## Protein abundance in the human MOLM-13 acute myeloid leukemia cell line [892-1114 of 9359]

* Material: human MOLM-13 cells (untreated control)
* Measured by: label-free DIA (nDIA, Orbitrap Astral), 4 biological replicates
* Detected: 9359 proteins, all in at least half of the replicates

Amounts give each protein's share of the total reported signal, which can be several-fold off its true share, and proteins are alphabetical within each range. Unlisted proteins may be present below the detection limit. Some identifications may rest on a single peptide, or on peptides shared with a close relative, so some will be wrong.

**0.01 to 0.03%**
* ABCE1
* ABHD14B
* ACTL6A
* ACTR1A
* ADSL
* AGPS
* AIMP2
* AK5
* ALDH18A1
* ALDH9A1
* ANXA11
* AP2B1
* APEH
* ARL8A
* ATG3
* ATL3
* ATP1A2
* ATP2A2
* ATP5MF
* ATP5MK
* ATP5PF
* ATP6V0D1
* ATP6V1A
* ATP6V1B2
* ATP6V1G2
* ATXN10
* BAG6
* BASP1
* BCAP31
* BCAT1
* BOLA2
* CAB39
* CAPNS1
* CAPZA2
* CARHSP1
* CBX5
* CIRBP
* CLIC4
* CLNS1A
* COPG1
* COPG2
* COPZ1
* CPNE3
* CPSF6
* CRKL
* CTPS1
* CUL4A
* CYFIP1
* DBNL
* DHCR24
* DIAPH1
* DIS3
* DKC1
* DNAJA1
* DNAJB1
* DNM3
* EBNA1BP2
* EHD3
* EIF4G2
* ELOC
* EPX
* ESYT2
* ETF1
* FAH
* FAM98B
* GALK1
* GATD3
* GBE1
* GCN1
* GFUS
* GNB1
* GNL3
* GRHPR
* GRWD1
* GSPT1
* H1-10
* HACD3
* HARS1
* HCFC1
* HDLBP
* HEATR1
* HINT1
* HMGCS1
* HSPA4L
* IGF2BP2
* IMMT
* IPO4
* ITPA
* JPT1
* KIF5C
* KRR1
* LAMP1
* LAMTOR1
* LAMTOR5
* LBR
* LDHAL6B
* LMAN1
* LSM2
* LSM3
* LSM8
* LUC7L2
* MAPK1IP1L
* MBOAT7
* MCTS1
* ME3
* MOGS
* MTHFD1L
* MTHFD2
* NAMPT
* NANS
* NDUFA10
* NDUFB11
* NDUFB9
* NDUFS1
* NDUFS3
* NIT2
* NMT1
* NOC2L
* NOP2
* NSF
* NUDC
* NUDCD1
* NUDT5
* NUP107
* NUP210
* NUP62
* OSBPL10
* OXSR1
* P3H2
* PAK2
* PDCD10
* PDCD4
* PDCD5
* PFAS
* PFDN1
* PI4KA
* PIN1
* PIN4
* PITPNB
* PLEC
* PLP2
* PMPCB
* PNN
* PNPT1
* POLR2E
* PPIH
* PRPF40A
* PRPF6
* PSMB4
* PSMD12
* PSMD13
* PSMD5
* PSMD9
* PSPC1
* PTDSS1
* PTPA
* PTPN7
* QKI
* RAB14
* RAB18
* RAB3D
* RANGAP1
* RASD1
* RBM8A
* RFC4
* RMDN1
* RNPS1
* RO60
* RPA3
* RPL36A
* RPL7L1
* RSU1
* RTRAF
* SCAMP3
* SEC11A
* SEC31A
* SEC61B
* SEPTIN11
* SEPTIN2
* SEPTIN4
* SEPTIN9
* SERPINB8
* SERPINH1
* SF1
* SF3A1
* SH3BGRL3
* SKP1
* SLC25A1
* SMC2
* SNX3
* SNX5
* SOD2
* SORD
* SPCS2
* SRI
* SRP54
* SRP9
* SRRT
* SRSF6
* STK24
* TBCA
* TBCB
* TCAF1
* TCEA1
* TIMM44
* TMED10
* TMED7
* TMEM43
* TOMM22
* TPP1
* TPR
* TST
* TTC1
* TYMS
* UBAP2L
* UMPS
* USO1
* VPS26A
* VTA1
* WDR43
* XPO5
* XRN2
* ZNF207